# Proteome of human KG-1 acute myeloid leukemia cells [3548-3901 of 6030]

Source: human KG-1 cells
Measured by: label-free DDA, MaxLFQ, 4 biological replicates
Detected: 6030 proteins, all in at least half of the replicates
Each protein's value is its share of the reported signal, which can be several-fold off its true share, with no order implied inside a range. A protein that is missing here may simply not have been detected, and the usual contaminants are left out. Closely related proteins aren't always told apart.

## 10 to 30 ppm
gene	description
AAR2	Protein AAR2 homolog
ACY1	Aminoacylase-1
ADA2	Adenosine deaminase 2
AGA	N(4)-(beta-N-acetylglucosaminyl)-L-asparaginase
AGAP2	Arf-GAP with GTPase, ANK repeat and PH domain-containing protein 2
AGMAT	Guanidino acid hydrolase, mitochondrial
AKT1	RAC-alpha serine/threonine-protein kinase
AMPD3	AMP deaminase 3
ANAPC2	Anaphase-promoting complex subunit 2
ANKFY1	Rabankyrin-5
ANKLE2	Ankyrin repeat and LEM domain-containing protein 2
AP1S2	AP-1 complex subunit sigma-2
APTX	Aprataxin
ARAF	Serine/threonine-protein kinase A-Raf
ARFGAP3	ADP-ribosylation factor GTPase-activating protein 3
ARFIP2	Arfaptin-2
ARHGAP9	Rho GTPase-activating protein 9
ARID4B	AT-rich interactive domain-containing protein 4B
ARL6IP4	ADP-ribosylation factor-like protein 6-interacting protein 4
ARMC10	Armadillo repeat-containing protein 10
ARSB	Arylsulfatase B
ASCC2	Activating signal cointegrator 1 complex subunit 2
ASS1	Argininosuccinate synthase
ATG7	Ubiquitin-like modifier-activating enzyme ATG7
ATP2C1	Calcium-transporting ATPase type 2C member 1
ATP6V0A1	V-type proton ATPase 116 kDa subunit a 1
ATP6V1D	V-type proton ATPase subunit D
ATRIP	ATR-interacting protein
AURKA	Aurora kinase A
BAG1	BAG family molecular chaperone regulator 1
BAG4	BAG family molecular chaperone regulator 4
BCKDHB	2-oxoisovalerate dehydrogenase subunit beta, mitochondrial
BCS1L	Mitochondrial chaperone BCS1
BECN1	Beclin-1
BLOC1S5	Biogenesis of lysosome-related organelles complex 1 subunit 5
BLTP3A	Bridge-like lipid transfer protein family member 3A
BRD8	Bromodomain-containing protein 8
C11orf98	Uncharacterized protein C11orf98
C19orf25	UPF0449 protein C19orf25
C2CD5	C2 domain-containing protein 5
CAMK1D	Calcium/calmodulin-dependent protein kinase type 1D
CARD8	Caspase recruitment domain-containing protein 8
CASP2	Caspase-2
CCDC134	Coiled-coil domain-containing protein 134
CCDC167	Coiled-coil domain-containing protein 167
CCDC97	Coiled-coil domain-containing protein 97
CCS	Copper chaperone for superoxide dismutase
CD300A	CMRF35-like molecule 8
CD37	Leukocyte antigen CD37
CD48	CD48 antigen
CD55	Complement decay-accelerating factor
CD84	SLAM family member 5
CDCA8	Borealin
CDH13	Cadherin-13
CDK13	Cyclin-dependent kinase 13
CDK4	Cyclin-dependent kinase 4
CDK7	Cyclin-dependent kinase 7
CDS2	Phosphatidate cytidylyltransferase 2
CEP131	Centrosomal protein of 131 kDa
CEP85	Centrosomal protein of 85 kDa
CFAP20	Cilia- and flagella-associated protein 20
CHMP4A	Charged multivesicular body protein 4a
CHMP5	Charged multivesicular body protein 5
CKS2	Cyclin-dependent kinases regulatory subunit 2
CLCC1	Chloride channel CLIC-like protein 1
CLEC16A	Protein CLEC16A
CLK3	Dual specificity protein kinase CLK3
CLN6	Ceroid-lipofuscinosis neuronal protein 6
CLPTM1L	Lipid scramblase CLPTM1L
COA6	Cytochrome c oxidase assembly factor 6 homolog
COG6	Conserved oligomeric Golgi complex subunit 6
COG7	Conserved oligomeric Golgi complex subunit 7
COMMD4	COMM domain-containing protein 4
COX7A2L	Cytochrome c oxidase subunit 7A2-like, mitochondrial
CPSF4	Cleavage and polyadenylation specificity factor subunit 4
CRACR2A	EF-hand calcium-binding domain-containing protein 4B
CRELD2	Protein disulfide isomerase CRELD2
CTSZ	Cathepsin Z
CXorf38	Uncharacterized protein CXorf38
CYB5R1	NADH-cytochrome b5 reductase 1
CYBA	Cytochrome b-245 light chain
DAGLB	Diacylglycerol lipase-beta
DCTN3	Dynactin subunit 3
DCTN4	Dynactin subunit 4
DDX59	Probable ATP-dependent RNA helicase DDX59
DERA	Deoxyribose-phosphate aldolase
DHPS	Deoxyhypusine synthase
DHX33	ATP-dependent RNA helicase DHX33
DLG1	Disks large homolog 1
DMAP1	DNA methyltransferase 1-associated protein 1
DNTTIP1	Deoxynucleotidyltransferase terminal-interacting protein 1
DPAGT1	UDP-N-acetylglucosamine--dolichyl-phosphate N-acetylglucosaminephosphotransferase
EIF2AK4	eIF-2-alpha kinase GCN2
EIF4E2	Eukaryotic translation initiation factor 4E type 2
EIF4ENIF1	Eukaryotic translation initiation factor 4E transporter
EIF4G3	Eukaryotic translation initiation factor 4 gamma 3
ELL	RNA polymerase II elongation factor ELL
ELMO2	Engulfment and cell motility protein 2
EMC3	ER membrane protein complex subunit 3
EMILIN1	EMILIN-1
ENO2	Gamma-enolase
EPB41L3	Band 4.1-like protein 3
ERBIN	Erbin
ERGIC3	Endoplasmic reticulum-Golgi intermediate compartment protein 3
FAM76B	Protein FAM76B
FAR1	Fatty acyl-CoA reductase 1
FBXO30	F-box only protein 30
FES	Tyrosine-protein kinase Fes/Fps
FHIP2A	FHF complex subunit HOOK interacting protein 2A
FRYL	Protein furry homolog-like
FTL	Ferritin light chain
FUCA1	Tissue alpha-L-fucosidase
GALNT3	Polypeptide N-acetylgalactosaminyltransferase 3
GALNT7	N-acetylgalactosaminyltransferase 7
GATD1	Glutamine amidotransferase-like class 1 domain-containing protein 1
GBP2	Guanylate-binding protein 2
GDI1	Rab GDP dissociation inhibitor alpha
GEMIN8	Gem-associated protein 8
GGA1	ADP-ribosylation factor-binding protein GGA1
GGA2	ADP-ribosylation factor-binding protein GGA2
GGA3	ADP-ribosylation factor-binding protein GGA3
GLE1	mRNA export factor GLE1
GM2A	Ganglioside GM2 activator
GMIP	GEM-interacting protein
GNS	N-acetylglucosamine-6-sulfatase
GOLT1B	Vesicle transport protein GOT1B
GOSR1	Golgi SNAP receptor complex member 1
GPX4	Phospholipid hydroperoxide glutathione peroxidase GPX4
GRK6	G protein-coupled receptor kinase 6
GSE1	Genetic suppressor element 1
GSK3A	Glycogen synthase kinase-3 alpha
GTF2E1	General transcription factor IIE subunit 1
H1-4	Histone H1.4
HELZ	Probable helicase with zinc finger domain
HLA-E	HLA class I histocompatibility antigen, alpha chain E
HMCES	Abasic site processing protein HMCES
HSH2D	Hematopoietic SH2 domain-containing protein
IER3IP1	Immediate early response 3-interacting protein 1
IFT25	Intraflagellar transport protein 25 homolog
IL2RG	Cytokine receptor common subunit gamma
INTS6	Integrator complex subunit 6
INTS9	Integrator complex subunit 9
IPO8	Importin-8
IRF2BPL	Probable E3 ubiquitin-protein ligase IRF2BPL
IRGQ	Immunity-related GTPase family Q protein
ISCU	Iron-sulfur cluster assembly enzyme ISCU
ITCH	E3 ubiquitin-protein ligase Itchy homolog
ITPK1	Inositol-tetrakisphosphate 1-kinase
KAT8	Histone acetyltransferase KAT8
KCMF1	E3 ubiquitin-protein ligase KCMF1
KDELR1	ER lumen protein-retaining receptor 1
KIAA2013	Uncharacterized protein KIAA2013
KIF20A	Kinesin-like protein KIF20A
LAMTOR3	Ragulator complex protein LAMTOR3
LEMD3	Inner nuclear membrane protein Man1
LOXL3	Lysyl oxidase homolog 3
LRRC57	Leucine-rich repeat-containing protein 57
LYRM7	Complex III assembly factor LYRM7
LYSMD2	LysM and putative peptidoglycan-binding domain-containing protein 2
MAP2K7	Dual specificity mitogen-activated protein kinase kinase 7
MAP7	Ensconsin
MAPK3	Mitogen-activated protein kinase 3
MARCHF5	E3 ubiquitin-protein ligase MARCHF5
MCAT	Malonyl-CoA-acyl carrier protein transacylase, mitochondrial
MCM3AP	Germinal-center associated nuclear protein
MCU	Calcium uniporter protein, mitochondrial
MED16	Mediator of RNA polymerase II transcription subunit 16
METTL1	tRNA (guanine-N(7)-)-methyltransferase
METTL2B/METTL2A	tRNA N(3)-cytidine methyltransferase METTL2B
MICAL1	[F-actin]-monooxygenase MICAL1
MIER1	Mesoderm induction early response protein 1
MIS18A	Protein Mis18-alpha
MKKS	Alternative protein MKKS
MKLN1	Muskelin
MORF4L2	Mortality factor 4-like protein 2
MRPL20	Large ribosomal subunit protein bL20m
MRPL28	Large ribosomal subunit protein bL28m
MT-ND5	NADH-ubiquinone oxidoreductase chain 5
MTCH1	Mitochondrial carrier homolog 1
MTHFS	5-formyltetrahydrofolate cyclo-ligase
MTM1	Myotubularin
NAGA	Alpha-N-acetylgalactosaminidase
NCAM1	Neural cell adhesion molecule 1
NCBP3	Nuclear cap-binding protein subunit 3
NCK1	SH2/SH3 adapter protein NCK1
NDUFB8	NADH dehydrogenase [ubiquinone] 1 beta subcomplex subunit 8, mitochondrial
NECTIN2	Nectin-2
NFKBIE	NF-kappa-B inhibitor epsilon
NIF3L1	NIF3-like protein 1
NMRAL1	NmrA-like family domain-containing protein 1
NRM	Nurim
NT5C3A	Cytosolic 5'-nucleotidase 3A
NT5DC1	5'-nucleotidase domain-containing protein 1
NUDT16L1	Tudor-interacting repair regulator protein
NUDT8	Mitochondrial coenzyme A diphosphatase NUDT8
NUMB	Protein numb homolog
ODR4	Protein odr-4 homolog
OPA3	Optic atrophy 3 protein
ORC1	Origin recognition complex subunit 1
ORC5	Origin recognition complex subunit 5
ORMDL1	ORM1-like protein 1
OSBPL11	Oxysterol-binding protein-related protein 11
OSBPL1A	Oxysterol-binding protein-related protein 1
PAIP2	Polyadenylate-binding protein-interacting protein 2
PANK4	4'-phosphopantetheine phosphatase
PARVB	Beta-parvin
PATZ1	POZ-, AT hook-, and zinc finger-containing protein 1
PBDC1	Protein PBDC1
PCCA	Propionyl-CoA carboxylase alpha chain, mitochondrial
PDK1	[Pyruvate dehydrogenase (acetyl-transferring)] kinase isozyme 1, mitochondrial
PDLIM2	PDZ and LIM domain protein 2
PDXP	Chronophin
PEX3	Peroxisomal biogenesis factor 3
PHKA2	Phosphorylase b kinase regulatory subunit alpha, liver isoform
PIK3CG	Phosphatidylinositol 4,5-bisphosphate 3-kinase catalytic subunit gamma isoform
PIP4K2B	Phosphatidylinositol 5-phosphate 4-kinase type-2 beta
PISD	Phosphatidylserine decarboxylase proenzyme, mitochondrial
PLBD2	Putative phospholipase B-like 2
PLEKHF1	Pleckstrin homology domain-containing family F member 1
PLXNB2	Plexin-B2
POGLUT1	Protein O-glucosyltransferase 1
POGLUT3	Protein O-glucosyltransferase 3
POLE4	DNA polymerase epsilon subunit 4
POLR2D	DNA-directed RNA polymerase II subunit RPB4
POLR2L	DNA-directed RNA polymerases I, II, and III subunit RPABC5
POLR3B	DNA-directed RNA polymerase III subunit RPC2
POLR3C	DNA-directed RNA polymerase III subunit RPC3
PON2	Paraoxonase
PPCS	Phosphopantothenate--cysteine ligase
PPFIA3	Liprin-alpha-3
PPP1R21	Protein phosphatase 1 regulatory subunit 21
PPP2R5C	Serine/threonine-protein phosphatase 2A 56 kDa regulatory subunit gamma isoform
PPP4R3B	Serine/threonine-protein phosphatase 4 regulatory subunit 3B
PRKACA	cAMP-dependent protein kinase catalytic subunit alpha
PRORP	Mitochondrial ribonuclease P catalytic subunit
PRPF39	Pre-mRNA-processing factor 39
PRRC1	Protein PRRC1
PTEN	Phosphatidylinositol 3,4,5-trisphosphate 3-phosphatase and dual-specificity protein phosphatase PTEN
QDPR	Dihydropteridine reductase
QPCTL	Glutaminyl-peptide cyclotransferase-like protein
RAB11B	Ras-related protein Rab-11B
RAB9A	Ras-related protein Rab-9A
RABEPK	Rab9 effector protein with kelch motifs
RABIF	Guanine nucleotide exchange factor MSS4
RALBP1	RalA-binding protein 1
RBBP9	Serine hydrolase RBBP9
RBIS	Ribosomal biogenesis factor
RBM33	RNA-binding protein 33
RBX1	E3 ubiquitin-protein ligase RBX1
RCOR3	REST corepressor 3
RFK	Riboflavin kinase
RILPL2	RILP-like protein 2
RIN3	Ras and Rab interactor 3
RNF181	E3 ubiquitin-protein ligase RNF181
ROMO1	Reactive oxygen species modulator 1
RRAGC	Ras-related GTP-binding protein C
RRN3	RNA polymerase I-specific transcription initiation factor RRN3
RXRB	Retinoic acid receptor RXR-beta
SAP30	Histone deacetylase complex subunit SAP30
SAR1B	Small COPII coat GTPase SAR1B
SASS6	Spindle assembly abnormal protein 6 homolog
SCO1	Protein SCO1 homolog, mitochondrial
SCPEP1	Retinoid-inducible serine carboxypeptidase
SEC24A	Protein transport protein Sec24A
SELENOF	Selenoprotein F
SEMA7A	Semaphorin-7A
SHC1	SHC-transforming protein 1
SIGMAR1	Sigma non-opioid intracellular receptor 1
SKA1	SKA complex subunit 1
SKAP2	Src kinase-associated phosphoprotein 2
SLC12A7	Solute carrier family 12 member 7
SLC25A29	Mitochondrial basic amino acids transporter
SLC35B2	Adenosine 3'-phospho 5'-phosphosulfate transporter 1
SLC35F2	Solute carrier family 35 member F2
SLC35F6	Solute carrier family 35 member F6
SLC38A1	Sodium-coupled neutral amino acid symporter 1
SLU7	Pre-mRNA-splicing factor SLU7
SLX9	Ribosome biogenesis protein SLX9 homolog
SMARCAL1	SWI/SNF-related matrix-associated actin-dependent regulator of chromatin subfamily A-like protein 1
SMIM11	Small integral membrane protein 11
SMIM12	Small integral membrane protein 12
SNTB1	Beta-1-syntrophin
SP3	Transcription factor Sp3
SPAST	Spastin
SPC25	Kinetochore protein Spc25
SPECC1	Cytospin-B
SRBD1	S1 RNA-binding domain-containing protein 1
SRP19	Signal recognition particle 19 kDa protein
SRXN1	Sulfiredoxin-1
STEAP3	Metalloreductase STEAP3
STK38	Serine/threonine-protein kinase 38
STK39	STE20/SPS1-related proline-alanine-rich protein kinase
STRN3	Striatin-3
SUN1	SUN domain-containing protein 1
SUPT4H1	Transcription elongation factor SPT4
SYNE3	Nesprin-3
SZRD1	SUZ RNA-binding domain-containing
TAF4	Transcription initiation factor TFIID subunit 4
TAF6	Transcription initiation factor TFIID subunit 6
TAF6L	TAF6-like RNA polymerase II p300/CBP-associated factor-associated factor 65 kDa subunit 6L
TBC1D22A	TBC1 domain family member 22A
TBCC	Tubulin-specific chaperone C
TCF3	Transcription factor E2-alpha
TDP1	Tyrosyl-DNA phosphodiesterase 1
TDP2	Tyrosyl-DNA phosphodiesterase 2
TEX2	Testis-expressed protein 2
THUMPD3	tRNA (guanine(6)-N(2))-methyltransferase THUMP3
TIMM29	Mitochondrial import inner membrane translocase subunit Tim29
TMED1	Transmembrane emp24 domain-containing protein 1
TMEM209	Transmembrane protein 209
TMEM30A	Cell cycle control protein 50A
TNFAIP8L2	Tumor necrosis factor alpha-induced protein 8-like protein 2
TOR1A	Torsin-1A
TOR1B	Torsin-1B
TOR4A	Torsin-4A
TRABD	TraB domain-containing protein
TRAPPC11	Trafficking protein particle complex subunit 11
TRAPPC5	Trafficking protein particle complex subunit 5
TRIO	Triple functional domain protein
TRMT11	tRNA (guanine(10)-N(2))-methyltransferase TRMT11
TSPAN13	Tetraspanin-13
TTI2	TELO2-interacting protein 2
TUT1	Speckle targeted PIP5K1A-regulated poly(A) polymerase
UBE2A	Ubiquitin-conjugating enzyme E2 A
UBE2G1	Ubiquitin-conjugating enzyme E2 G1
UBE2J1	Ubiquitin-conjugating enzyme E2 J1
UBE2Q1	Ubiquitin-conjugating enzyme E2 Q1
UHRF2	E3 ubiquitin-protein ligase UHRF2
UQCC1	Ubiquinol-cytochrome c reductase complex assembly factor 1
UQCC2	Ubiquinol-cytochrome c reductase complex assembly factor 2
URM1	Ubiquitin-related modifier 1
USP16	Ubiquitin carboxyl-terminal hydrolase 16
USP4	Ubiquitin carboxyl-terminal hydrolase 4
UTP11	Probable U3 small nucleolar RNA-associated protein 11
VKORC1	Vitamin K epoxide reductase complex subunit 1
VPS45	Vacuolar protein sorting-associated protein 45
VPS53	Vacuolar protein sorting-associated protein 53 homolog
WARS2	Tryptophan--tRNA ligase, mitochondrial
WDR44	WD repeat-containing protein 44
WDR48	WD repeat-containing protein 48
WDR55	WD repeat-containing protein 55
XPC	DNA repair protein complementing XP-C cells
YEATS4	YEATS domain-containing protein 4
YTHDC2	3'-5' RNA helicase YTHDC2
ZBTB11	Zinc finger and BTB domain-containing protein 11
ZBTB16	Zinc finger and BTB domain-containing protein 16
ZC3HAV1L	Zinc finger CCCH-type antiviral protein 1-like
ZEB2	Zinc finger E-box-binding homeobox 2
ZFP36L2	mRNA decay activator protein ZFP36L2
ZGPAT	Zinc finger CCCH-type with G patch domain-containing protein
ZHX1	Zinc fingers and homeoboxes protein 1
ZNF22	Zinc finger protein 22
ZNF281	Zinc finger protein 281
ZNF428	Zinc finger protein 428